Title: F08G12.2, WD_REPEATS_REGION domain-containing protein, Caenorhabditis elegans

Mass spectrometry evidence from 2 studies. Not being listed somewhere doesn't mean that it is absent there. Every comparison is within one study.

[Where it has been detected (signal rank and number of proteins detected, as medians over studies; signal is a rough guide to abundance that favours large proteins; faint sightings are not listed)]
- L4 larva — #1900 of 6000 (1 study)
- whole body — #2500 of 5800 (2 studies, 1800 to 3200)

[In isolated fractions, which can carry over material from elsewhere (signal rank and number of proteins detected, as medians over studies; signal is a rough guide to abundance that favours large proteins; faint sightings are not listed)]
- L4 larva, mitochondria — #1800 of 5900 (1 study)